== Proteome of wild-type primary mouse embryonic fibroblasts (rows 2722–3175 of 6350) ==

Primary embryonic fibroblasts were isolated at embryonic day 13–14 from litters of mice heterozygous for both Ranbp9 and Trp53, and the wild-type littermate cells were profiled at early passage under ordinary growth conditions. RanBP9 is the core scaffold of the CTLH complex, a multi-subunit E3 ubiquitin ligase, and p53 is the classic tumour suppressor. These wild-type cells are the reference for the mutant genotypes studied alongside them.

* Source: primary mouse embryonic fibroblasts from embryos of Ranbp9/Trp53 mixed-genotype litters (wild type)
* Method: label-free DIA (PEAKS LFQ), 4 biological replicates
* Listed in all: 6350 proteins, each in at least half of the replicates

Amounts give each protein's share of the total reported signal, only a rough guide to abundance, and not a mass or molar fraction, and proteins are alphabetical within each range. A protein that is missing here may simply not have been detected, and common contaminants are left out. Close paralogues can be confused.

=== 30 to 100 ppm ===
* Aak1
* Aarsd1
* Abcc1
* Acsl3
* Actr10
* Afg2a
* Agpat4
* Akr7a2
* Alg11
* Alg2
* Amacr
* Amfr
* Anpep
* Ap1m2
* Ap1s1
* Ap3b2
* Apmap
* Appl1
* Arap1
* Arfgap3
* Arhgef40
* Arhgef6
* Armc8
* Armcx3
* Arpin
* Arsa
* Arsb
* Ash2l
* Atg3
* Atp6ap2
* Atp6v1g1
* Atrx
* Baiap2
* Baz1a
* Blvrb
* Bpnt1
* Brox
* Card19
* Carhsp1
* Cbr1b
* Ccdc102a
* Ccdc134
* Ccnk
* Cdc34
* Cdk9
* Cep170
* Cggbp1
* Chlsn
* Chmp2a
* Chpf2
* Chst14
* Ciapin1
* Cnot2
* Cnot3
* Cntn6
* Cobll1
* Cog5
* Coil
* Col4a2
* Commd3
* Copg2
* Cpd
* Cpe
* Cpsf3
* Cr1l
* Cryzl1
* Cttnbp2nl
* Cul2
* Cul4a
* Cul5
* Dab2
* Dcaf7
* Dclk1
* Dcps
* Ddt
* Ddx52
* Ddx54
* Dennd10
* Dhrs7
* Dhx29
* Dimt1
* Dlgap5
* Dnaaf5
* Dnajb14
* Dok1
* Dpp7
* Dpy19l1
* Dus3l
* Dynll1
* Ech1
* Edem3
* Eef1akmt1
* Efl1
* Efnb2
* Egfr
* Ehbp1l1
* Eif1a
* Eif2b2
* Eif2d
* Enoph1
* Enpp1
* Entpd7
* Eogt
* Ep400
* Ephb2
* Eps8
* Eral1
* Erap1
* Erc2
* Erlin1
* Exosc1
* Exosc4
* Exosc5
* Fam50a
* Fbln5
* Fbxo6
* Fez2
* Fkbp5
* Fnta
* Focad
* Frg1
* Fst
* Fth1
* Fto
* Fv4
* Fzd2
* Gadd45gip1
* Galnt1
* Gatad2a
* Gatd1
* Gclc
* Gipc1
* Gm2a
* Gnb4
* Gnl2
* Gnpnat1
* Golm2
* Gpaa1
* Grik3
* Gstm2
* Gstm3
* Gstm5
* Gsto2
* Gtf3c1
* Gtpbp1
* Gyg1
* Gys1
* Hars2
* Hexim1
* Hgsnat
* Hibch
* Hmbs
* Hnrnph3
* Hras
* Hsd17b13
* Hspbp1
* Htatip2
* Hypk
* Igbp1
* Igf2
* Impa2
* Inhba
* Ints2
* Ints3
* Irf3
* Itch
* Itga3
* Itga8
* Itprip
* Itsn1
* Iws1
* Jagn1
* Jam3
* Kcnq2
* Kdelr1
* Kgd4
* Kiaa2013
* Kif20a
* Kif2c
* Kirrel1
* Klc2
* Larp4b
* Lemd3
* Lgals9
* Lig1
* Lig3
* Lin7b
* Llgl1
* Loxl1
* Lpcat1
* Lpgat1
* Lrch3
* Lrrc15
* Lrrc8a
* Lsm14a
* Lsp1
* Ltn1
* Luc7l
* Mak16
* Map2k4
* Marchf5
* Mavs
* Max
* Mccc1
* Mcrip1
* Mdc1
* Mettl1
* Mfn1
* Micall2
* Micu1
* Micu2
* Mindy3
* Mme
* Mon2
* Mphosph10
* Mrpl14
* Mrpl19
* Mrpl24
* Mrpl28
* Mrpl58
* Mrps15
* Mrps24
* Mrps25
* Mrps26
* Mrps35
* Msh2
* mt-Nd3
* Mtmr2
* Mtnd5
* Mvb12a
* Naa35
* Nab2
* Nacc1
* Napb
* Naxd
* Ncapg
* Ncbp2
* Nck1
* Ndc1
* Ndrg3
* Nectin2
* Nelfcd
* Nfib
* Nhlrc2
* Nipsnap2
* Nle1
* Nt5dc3
* Nub1
* Nufip2
* Nup58
* Nutf2
* Oma1
* Os9
* Osbpl11
* Osmr
* Papola
* Pcbp4
* Pccb
* Pcyt1a
* Pcyt1b
* Pdlim4
* Pfdn1
* Pfkp
* Phldb1
* Phpt1
* Pih1d1
* Pik3r4
* Pkn2
* Plk1
* Plxna3
* Plxna4
* Pmvk
* Pnkp
* Poglut2
* Polr1a
* Polr2h
* Ppfia2
* Ppig
* Ppil4
* Ppm1a
* Ppm1b
* Ppp1r9b
* Ppp2r5c
* Ppp3ca
* Ppp4r2
* Ppp4r3a
* Ppp5c
* Ppp6r3
* Ppt2
* Prc1
* Prkab1
* Prkcd
* Prkra
* Prpsap1
* Prrc2b
* Psmg1
* Psph
* Ptges2
* Ptgis
* Ptk2
* Ptp4a2
* Ptpn2
* Ptrh1
* Pum1
* Pus1
* Q6PIU9 Uncharacterized protein FLJ45252 homolog
* Rab12
* Rab32
* Rab33b
* Rab5b
* Rabepk
* Rad50
* Ralyl
* Rap2b
* Rbbp5
* Rbm15
* Rbm22
* Rbm28
* Rbx1
* Rela
* Relch
* Rftn1
* Rhob
* Rigi
* Riok3
* Ripk1
* Rnf126
* Rock1
* Ror2
* Rpap3
* Rpp30
* Rps4l
* Rps6ka4
* Rrp7a
* Rrp8
* Rtf1
* Rwdd1
* Sbno1
* Sbno2
* Scaf11
* Scyl1
* Sdad1
* Sdc1
* Serpinf1
* Sgcd
* Sh3bp1
* Sh3bp4
* Shc1
* Shmt1
* Shroom4
* Sidt2
* Sipa1
* Sirt2
* Slc25a17
* Slc25a18
* Slc27a3
* Slc27a4
* Slc33a1
* Slc35b2
* Slc38a2
* Slc38a4
* Slit3
* Smarcd2
* Snx1
* Spats2
* Spg7
* Sqle
* Srpk1
* Srrm1
* Srsf4
* Stag2
* Stat5a
* Stau1
* Steap3
* Stx5
* Stx8
* Stxbp3
* Sun1
* Supv3l1
* Surf6
* Svil
* Tars2
* Tbcc
* Thbd
* Timm17b
* Timp3
* Tjp2
* Tm9sf1
* Tmem45b
* Tmem87a
* Tmem97
* Tmem9b
* Tmx4
* Toe1
* Tp53bp1
* Tprg1l
* Tram2
* Trappc1
* Trim3
* Trip13
* Trir
* Trmt1
* Trmt112
* Trmt1l
* Trmt2a
* Tsc22d2
* Ttc1
* Ttc13
* Tubb2a
* Uap1
* Uba5
* Ube2c
* Ube2r2
* Ubr2
* Ubr5
* Ubxn4
* Uchl1
* Unc45a
* Urb2
* Usp19
* Usp47
* Usp8
* Utp14a
* Utp3
* Vamp3
* Vcpip1
* Vps11
* Vps16
* Vps33a
* Vps36
* Vps45
* Vwa8
* Wasl
* Wbp2
* Wdr11
* Wdr26
* Wdr3
* Wdr55
* Wdr6
* Wdr74
* Wipi2
* Wrnip1
* Wwc2
* Xab2
* Xpo7
* Xrcc6
* Yap1
* Yif1a
* Ythdf2
* Zc3h7b
* Zc3hav1
* Zcchc8
* Zmiz2
* Znf593